== Arabidopsis thaliana At3g53040, Late embryogenesis abundant protein At3g53040 [Q9LF88] ==

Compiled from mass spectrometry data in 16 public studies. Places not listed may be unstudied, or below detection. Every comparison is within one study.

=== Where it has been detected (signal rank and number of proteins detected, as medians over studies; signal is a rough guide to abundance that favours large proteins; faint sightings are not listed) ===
dry seed [#58 of 2800 (1 study)]
seed [#55 of 1400 (3 studies, 24 to 220)]
seedling [#710 of 4500 (6 studies, 21 to 2100)]

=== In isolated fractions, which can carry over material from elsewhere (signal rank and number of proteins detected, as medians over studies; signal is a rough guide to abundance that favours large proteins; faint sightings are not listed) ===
germinating seed, heat-stable proteome [#8 of 490 (1 study)]
seed, heat-stable proteome [#17 of 250 (1 study)]
seedling, heat-stable proteome [#30 of 650 (1 study)]
seed, polysomes [#110 of 5300 (1 study)]
seed, monosomes [#180 of 6300 (1 study)]
hypocotyl, cytosol [#470 of 2900 (1 study)]

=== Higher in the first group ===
seeds of Arabidopsis thaliana accession Cvi-0 vs seeds of Arabidopsis thaliana accession Col-0; Cvi-0 vs Col-0, imbibed seeds, monosomal fraction: 10× (n=3)
seeds of Arabidopsis thaliana accession Cvi-0 vs seeds of Arabidopsis thaliana accession Col-0; Cvi-0 vs Col-0, imbibed seeds, polysomal fraction: 7.2× (n=3)
Arabidopsis thaliana plants; carbon starvation vs control with carbon, in atg5 knockout: 2.6× (n=4)
Arabidopsis thaliana plants; carbon starvation vs control with carbon, in atg7 knockout: 3× (n=4)
Arabidopsis thaliana plants; nitrogen starvation vs control with nitrogen, in atg7 knockout: 1.8× (n=4)
Arabidopsis thaliana plants; carbon starvation vs control with carbon, in atg8 nine-gene mutant: 6× (n=4)

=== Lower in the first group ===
dry seeds of Arabidopsis thaliana; YFP-AFP2 overexpression vs dwa1 dwa2 double mutant, both in dwa1 dwa2 background: 2.1× (n=3)
seeds of Arabidopsis thaliana Col-0; 48 h vs 26 h after imbibition: 2.3× (n=3)
seeds of Arabidopsis thaliana Col-0; 72 h vs 48 h after imbibition: 1.7× (n=3)
seeds of Arabidopsis thaliana accession Col-0; imbibed (48 h) vs after-ripened seeds, monosomal fraction: 6.4× (n=3)
seeds of Arabidopsis thaliana accession Col-0; imbibed (48 h) vs freshly harvested seeds, polysomal fraction: 7.8× (n=3)
whole seedlings of Arabidopsis thaliana Col-0 grown 3 days in the dark; 24 h white light vs 0 h (etiolated): 1.7× (n=3)
whole seedlings of Arabidopsis thaliana Col-0 grown 3 days in the dark; 48 h white light vs 0 h (etiolated): 3.3× (n=3)
whole seedlings of Arabidopsis thaliana Col-0 grown 3 days in the dark; 72 h white light vs 0 h (etiolated): 3.9× (n=3)
whole seedlings of Arabidopsis thaliana Col-0 grown 3 days in the dark; 96 h white light vs 0 h (etiolated): 4.8× (n=3)

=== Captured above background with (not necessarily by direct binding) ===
streptavidin pull-downs of biotinylated proteins from 4-day-old Arabidopsis thaliana seedlings; PNET1-TurboID pull-down vs wild type: quantified only in PNET1-TurboID (n=2)
streptavidin pull-downs from 5-day-old Arabidopsis thaliana whole seedlings; TurboID-YFP-LTI6b pull-down vs no-bait background control, in Col-0: quantified only in Col-0 LTI6b bait (n=3)
streptavidin pull-downs from 5-day-old Arabidopsis thaliana whole seedlings; TurboID-YFP-LTI6b pull-down vs no-bait background control, in cesa3je5: quantified only in je5 LTI6b bait (n=3)
streptavidin pull-downs from biotin-treated Col-0 seedlings expressing TurboID-YFP-LTI6b vs streptavidin pull-downs from biotin-treated Col-0 seedlings without TurboID construct; TurboID-YFP-LTI6b pull-down vs untagged Col-0 background: quantified only in LTI6b in Col-0 (n=3)
streptavidin pull-downs from biotin-treated rhm1-1 mutant seedlings expressing TurboID-YFP-LTI6b vs streptavidin pull-downs from biotin-treated rhm1-1 mutant seedlings without TurboID construct; TurboID-YFP-LTI6b pull-down vs untagged rhm1-1 background: quantified only in LTI6b in rhm1-1 (n=3)
streptavidin pull-downs of biotinylated proteins from five-day-old Arabidopsis thaliana seedlings; TurboID-YFP-REM1.2 vs Col-0 without TurboID, both in control medium: quantified only in REM1.2 control (n=3)